**Rattus norvegicus Tmem47 Transmembrane protein 47**

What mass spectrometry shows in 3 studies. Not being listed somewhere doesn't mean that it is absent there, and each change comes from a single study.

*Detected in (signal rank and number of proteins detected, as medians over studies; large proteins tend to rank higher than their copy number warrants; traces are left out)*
* cerebral cortex	no. 1500 of 3900 (1 study)
* heart left ventricle	no. 1900 of 3400 (1 study)
* bone marrow mesenchymal stromal cells	no. 4600 of 7300 (1 study)